**dTDP-4-dehydrorhamnose reductase (rfbD) in Escherichia coli**

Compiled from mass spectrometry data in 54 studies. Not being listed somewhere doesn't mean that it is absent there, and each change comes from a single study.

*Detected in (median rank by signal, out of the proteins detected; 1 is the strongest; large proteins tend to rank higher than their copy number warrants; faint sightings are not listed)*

- cultured cells (Escherichia coli with Escherichia virus T7) | #420 of 2700 (1 study)
- adhered cells | #400 of 1000 (1 study)
- biofilm | #580 of 2100 (2 studies, 460 to 700)
- cultured cells (Escherichia coli with Eggerthella lenta) | #530 of 1300 (1 study)
- cultured cells | #610 of 1700 (44 studies, middle half 490 to 760)
- cultured cells (Escherichia coli with Escherichia phage hildybeyeler) | #800 of 2400 (1 study)

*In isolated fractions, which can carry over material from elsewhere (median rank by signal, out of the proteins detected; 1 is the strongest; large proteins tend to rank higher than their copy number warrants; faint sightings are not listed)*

- cultured cells, insoluble fraction | #280 of 1500 (2 studies, 98 to 470)
- cultured cells, soluble fraction | #450 of 2100 (1 study)

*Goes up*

- aerobic vs anaerobic growth, wild type [Escherichia coli K-12 MG1655 cells grown in MOPS glucose minimal medium]: 3.2× (n=3)
- 90 min outgrowth vs stationary phase (0 min) [Escherichia coli K-12 cells growing in LB]: 5× (n=2)
- hfq deletion vs wild type [Escherichia coli K-12 MG1655 cells grown in Gutnick minimal medium and nitrogen-starved for 24 h]: 1.8× (n=3)
- 5x rnpA49 amplification vs rnpA49 parent, both at 40 C [Escherichia coli K-12 MG1655 cultures]: 1.8× (n=2)
- stationary phase (22 h) vs exponential phase (3 h) [Escherichia coli BLR(DE3) cells grown in Luria Bertani broth]: 4× (n=5)

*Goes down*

- norvaline added vs no addition, editing-deficient IleRS with clpB deletion [Escherichia coli K-12 cells]: 1.5× (n=4)
- norvaline added vs no addition, editing-deficient IleRS [Escherichia coli K-12 cells]: 1.5× (n=4)
- periplasmic hGH production (OmpA signal peptide) vs empty vector [Escherichia coli W3110 Δrha cells carrying a rhamnose-inducible expression vector, grown in LB]: 2.3× (n=3)
- fur deletion vs wild type, aerobic growth [Escherichia coli K-12 MG1655 cells grown in MOPS glucose minimal medium]: 3× (n=3)
- rpoB H526Y mutant vs wild type [Escherichia coli MG1655 cultures grown to mid-log phase]: 1.7× (n=3)
- sdsR deletion vs wild type [Escherichia coli K-12 MG1655 cells grown in Gutnick minimal medium and nitrogen-starved for 24 h]: 2× (n=3)

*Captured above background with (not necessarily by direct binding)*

- Ap3A photoaffinity probe with UV vs beads only [streptavidin pull-downs from wild-type Escherichia coli cell lysate]: quantified only in Ap3A probe (n=3)
- Ap3A photoaffinity probe vs control compound con-1 [streptavidin pull-downs from wild-type Escherichia coli cell lysate]: quantified only in Ap3A probe (n=3)